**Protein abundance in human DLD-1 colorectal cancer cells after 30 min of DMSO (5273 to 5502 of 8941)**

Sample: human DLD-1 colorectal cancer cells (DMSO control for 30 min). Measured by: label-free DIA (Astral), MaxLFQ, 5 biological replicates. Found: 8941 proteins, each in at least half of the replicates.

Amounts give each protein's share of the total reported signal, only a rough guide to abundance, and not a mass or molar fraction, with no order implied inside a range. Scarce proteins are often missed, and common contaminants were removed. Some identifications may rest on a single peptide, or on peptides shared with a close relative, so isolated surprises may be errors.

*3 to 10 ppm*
ABAT (4-aminobutyrate aminotransferase, mitochondrial); ACAP2 (Arf-GAP with coiled-coil, ANK repeat and PH domain-containing protein 2); ACOT8 (Acyl-coenzyme A thioesterase 8); ACOX3 (Peroxisomal acyl-coenzyme A oxidase 3); ADAM17 (Disintegrin and metalloproteinase domain-containing protein 17); AGO3 (Protein argonaute-3); AKAP10 (A-kinase anchor protein 10, mitochondrial); ALAD (Delta-aminolevulinic acid dehydratase).
ALKBH4 (Alpha-ketoglutarate-dependent dioxygenase alkB homolog 4); AMZ2 (Archaemetzincin-2); ANKRD50 (Ankyrin repeat domain-containing protein 50); AP1G2 (AP-1 complex subunit gamma-like 2); ARF3 (ADP-ribosylation factor 3); ARID4A (AT-rich interactive domain-containing protein 4A); ARL8A (ADP-ribosylation factor-like protein 8A); ARMH3 (Armadillo-like helical domain-containing protein 3).
ATP11C (Phospholipid-transporting ATPase IG); BAK1 (Bcl-2 homologous antagonist/killer); BIN3 (Bridging integrator 3); BIRC2 (Baculoviral IAP repeat-containing protein 2); BOD1 (Biorientation of chromosomes in cell division protein 1); BOD1L1 (Biorientation of chromosomes in cell division protein 1-like 1); BOLA1 (BolA-like protein 1); BRAF (Serine/threonine-protein kinase B-raf).
BTN2A1 (Butyrophilin subfamily 2 member A1); CASC3 (Protein CASC3); CASTOR2 (Cytosolic arginine sensor for mTORC1 subunit 2); CBR4 (3-oxoacyl-[acyl-carrier-protein] reductase); CCNB2 (G2/mitotic-specific cyclin-B2); CDK5RAP2 (CDK5 regulatory subunit-associated protein 2); CENPB (Major centromere autoantigen B); CENPP (Centromere protein P).
CENPU (Centromere protein U); CHD7 (Chromodomain-helicase-DNA-binding protein 7); CHURC1 (Protein Churchill); CINP (Cyclin-dependent kinase 2-interacting protein); CLASRP (CLK4-associating serine/arginine rich protein); CMTM4 (CKLF-like MARVEL transmembrane domain-containing protein 4); COIL (Coilin); COMMD7 (COMM domain-containing protein 7).
COQ8B (Atypical kinase COQ8B, mitochondrial); COX19 (Cytochrome c oxidase assembly protein COX19); CRIM1 (Cysteine-rich motor neuron 1 protein); CTIF (CBP80/20-dependent translation initiation factor); CYB5R2 (NADH-cytochrome b5 reductase 2); CYP2U1 (Cytochrome P450 2U1); DAPK3 (Death-associated protein kinase 3); DCAF11 (DDB1- and CUL4-associated factor 11).
DDA1 (DET1- and DDB1-associated protein 1); DERPC (Decreased expression in renal and prostate cancer protein); DHX35 (Probable ATP-dependent RNA helicase DHX35); DMXL1 (DmX-like protein 1); DST (Dystonin); DUS2 (tRNA-dihydrouridine(20) synthase [NAD(P)+]-like); DUSP23 (Dual specificity protein phosphatase 23); EIF4ENIF1 (Eukaryotic translation initiation factor 4E transporter).
EP300 (Histone acetyltransferase p300); EP400 (E1A-binding protein p400); ERCC1 (DNA excision repair protein ERCC-1); ERCC6 (DNA excision repair protein ERCC-6); ERF (ETS domain-containing transcription factor ERF); ETNK1 (Ethanolamine kinase 1); FAM83G (Protein FAM83G); FAM8A1 (Protein FAM8A1).
FANCD2 (Fanconi anemia group D2 protein); FARS2 (Phenylalanine--tRNA ligase, mitochondrial); FBXO21 (F-box only protein 21); FGD4 (FYVE, RhoGEF and PH domain-containing protein 4); GATA6 (Transcription factor GATA-6); GOLGA1 (Golgin subfamily A member 1); GORAB (RAB6-interacting golgin); GPAT4 (Glycerol-3-phosphate acyltransferase 4).
GPC4 (Glypican-4); GPN3 (GPN-loop GTPase 3); GPR107 (Protein GPR107); GPR89A/GPR89B (Golgi pH regulator A); GRB10 (Growth factor receptor-bound protein 10); GRB7 (Growth factor receptor-bound protein 7); HLA-DRA (HLA class II histocompatibility antigen, DR alpha chain); IFNGR1 (Interferon gamma receptor 1).
IGFBP7 (Insulin-like growth factor-binding protein 7); ING1 (Inhibitor of growth protein 1); INTS2 (Integrator complex subunit 2); INTS6 (Integrator complex subunit 6); INTS8 (Integrator complex subunit 8); IPPK (Inositol-pentakisphosphate 2-kinase); ITFG1 (T-cell immunomodulatory protein); ITSN1 (Intersectin-1).
JMJD1C (Probable JmjC domain-containing histone demethylation protein 2C); KAT8 (Histone acetyltransferase KAT8); KCTD5 (BTB/POZ domain-containing protein KCTD5); KDM2A (Lysine-specific demethylase 2A); KIAA0319L (Dyslexia-associated protein KIAA0319-like protein); KIF15 (Kinesin-like protein KIF15); KIF20B (Kinesin-like protein KIF20B); LENG8 (Leukocyte receptor cluster member 8).
LRCH1 (Leucine-rich repeat and calponin homology domain-containing protein 1); LYRM2 (LYR motif-containing protein 2); MAP1B (Microtubule-associated protein 1B); MAPKAP1 (Target of rapamycin complex 2 subunit MAPKAP1); MASTL (Serine/threonine-protein kinase greatwall); MBP (Myelin basic protein); MEAF6 (Chromatin modification-related protein MEAF6); MEN1 (Menin).
MFN1 (Mitofusin-1); MFSD12 (Major facilitator superfamily domain-containing protein 12); MGAT4B (Alpha-1,3-mannosyl-glycoprotein 4-beta-N-acetylglucosaminyltransferase B); MLLT1 (Protein ENL); MOCS3 (Adenylyltransferase and sulfurtransferase MOCS3); MTCL1 (Microtubule cross-linking factor 1); MTERF4 (Transcription termination factor 4, mitochondrial); NAGLU (Alpha-N-acetylglucosaminidase).
NBAS (NBAS subunit of NRZ tethering complex); NCAPH2 (Condensin-2 complex subunit H2); NEPRO (Nucleolus and neural progenitor protein); NFIB (Nuclear factor 1 B-type); NMRK1 (Nicotinamide riboside kinase 1); NOPCHAP1 (NOP protein chaperone 1); NOTCH2 (Neurogenic locus notch homolog protein 2); NRBF2 (Nuclear receptor-binding factor 2).
NRDE2 (Nuclear exosome regulator NRDE2); NRP1 (Neuropilin-1); NTAQ1 (Protein N-terminal glutamine amidohydrolase); OIP5 (Protein Mis18-beta); PANK2 (Pantothenate kinase 2, mitochondrial); PDCL (Phosducin-like protein); PECR (Peroxisomal trans-2-enoyl-CoA reductase); PEX5 (Peroxisomal targeting signal 1 receptor).
PHF20L1 (PHD finger protein 20-like protein 1); PIGU (GPI-anchor transamidase component PIGU); PIP4P2 (Type 2 phosphatidylinositol 4,5-bisphosphate 4-phosphatase); PKP4 (Plakophilin-4); PMS1 (PMS1 protein homolog 1); PNISR (Arginine/serine-rich protein PNISR); PPCDC (Phosphopantothenoylcysteine decarboxylase); PPFIBP2 (Liprin-beta-2).
PPIP5K1 (Inositol hexakisphosphate and diphosphoinositol-pentakisphosphate kinase 1); PPP1R12C (Protein phosphatase 1 regulatory subunit 12C); PRKCZ (Protein kinase C zeta type); PTEN (Phosphatidylinositol 3,4,5-trisphosphate 3-phosphatase and dual-specificity protein phosphatase PTEN); PTPN12 (Tyrosine-protein phosphatase non-receptor type 12); PTPRA (Receptor-type tyrosine-protein phosphatase alpha); PTPRJ (Receptor-type tyrosine-protein phosphatase eta); PTTG1IP (Pituitary tumor-transforming gene 1 protein-interacting protein).
PUDP (Pseudouridine-5'-phosphatase); PUS7L (Pseudouridylate synthase PUS7L); PXK (PX domain-containing protein kinase-like protein); QSER1 (Glutamine and serine-rich protein 1); RAB12 (Ras-related protein Rab-12); RAB27A (Ras-related protein Rab-27A); RAB4B (Ras-related protein Rab-4B); RABGAP1L (Rab GTPase-activating protein 1-like).
RAD51C (DNA repair protein RAD51 homolog 3); RANBP6 (Ran-binding protein 6); RASSF7 (Ras association domain-containing protein 7); RHBDD2 (Rhomboid domain-containing protein 2); RIN1 (Ras and Rab interactor 1); RIOK2 (Serine/threonine-protein kinase RIO2); RMND1 (Required for meiotic nuclear division protein 1 homolog); RNASEH1 (Ribonuclease H1).
RNASEL (2-5A-dependent ribonuclease); RPUSD3 (Mitochondrial mRNA pseudouridine synthase RPUSD3); RTN4IP1 (NAD(P)H oxidoreductase RTN4IP1, mitochondrial); RWDD2B (RWD domain-containing protein 2B); SAP130 (Histone deacetylase complex subunit SAP130); SH2D3A (SH2 domain-containing protein 3A); SIPA1L3 (Signal-induced proliferation-associated 1-like protein 3); SIRT3 (NAD-dependent protein deacetylase sirtuin-3, mitochondrial).
SKA1 (SKA complex subunit 1); SKA3 (Spindle and kinetochore-associated protein 3); SLC33A1 (Acetyl-coenzyme A transporter 1); SLC5A6 (Sodium-dependent multivitamin transporter); SLC9A6 (Sodium/hydrogen exchanger 6); SMYD3 (Histone-lysine N-methyltransferase SMYD3); SNIP1 (Smad nuclear-interacting protein 1); SPATS2 (Spermatogenesis-associated serine-rich protein 2).
SPTY2D1 (Protein SPT2 homolog); SRSF8 (Serine/arginine-rich splicing factor 8); STAMBPL1 (AMSH-like protease); STARD7 (StAR-related lipid transfer protein 7, mitochondrial); STK11 (Serine/threonine-protein kinase STK11); STK11IP (Serine/threonine-protein kinase 11-interacting protein); STK35 (Serine/threonine-protein kinase 35); SUMF1 (Formylglycine-generating enzyme).
SYNJ2 (Synaptojanin-2); SYNRG (Synergin gamma); TADA1 (Transcriptional adapter 1); TAF2 (Transcription initiation factor TFIID subunit 2); TANC2 (Protein TANC2); TARS3 (Threonine--tRNA ligase 2, cytoplasmic); TBC1D13 (TBC1 domain family member 13); TBL1X (F-box-like/WD repeat-containing protein TBL1X).
TDRD3 (Tudor domain-containing protein 3); TEX30 (Testis-expressed protein 30); TGFBR1 (TGF-beta receptor type-1); TGFBRAP1 (Transforming growth factor-beta receptor-associated protein 1); THADA (tRNA (32-2'-O)-methyltransferase regulator THADA); THAP4 (Peroxynitrite isomerase THAP4); TLK2 (Serine/threonine-protein kinase tousled-like 2); TMEM109 (Voltage-gated monoatomic cation channel TMEM109).
TMEM127 (Transmembrane protein 127); TMEM147 (BOS complex subunit TMEM147); TMEM161A (Transmembrane protein 161A); TMEM245 (Transmembrane protein 245); TMOD2 (Tropomodulin-2); TONSL (Tonsoku-like protein); TOP3A (DNA topoisomerase 3-alpha); TP53 (Cellular tumor antigen p53).
TRAPPC2L (Trafficking protein particle complex subunit 2-like protein); TRIM32 (E3 ubiquitin-protein ligase TRIM32); TRPM7 (Transient receptor potential cation channel subfamily M member 7); TUT7 (Terminal uridylyltransferase 7); TYSND1 (Peroxisomal leader peptide-processing protease); UBR3 (E3 ubiquitin-protein ligase UBR3); UEVLD (Ubiquitin-conjugating enzyme E2 variant 3); ULK3 (Serine/threonine-protein kinase ULK3).
USF1 (Upstream stimulatory factor 1); USP4 (Ubiquitin carboxyl-terminal hydrolase 4); VPS37B (Vacuolar protein sorting-associated protein 37B); WDR76 (WD repeat-containing protein 76); WIPI2 (WD repeat domain phosphoinositide-interacting protein 2); XYLB (Xylulose kinase); ZCCHC3 (Zinc finger CCHC domain-containing protein 3); ZDHHC3 (Palmitoyltransferase ZDHHC3).
ZGPAT (Zinc finger CCCH-type with G patch domain-containing protein); ZNF280C (Zinc finger protein 280C); ZNF281 (Zinc finger protein 281); ZNF787 (Zinc finger protein 787); ZWILCH (Protein zwilch homolog); ZYG11B (Protein zyg-11 homolog B).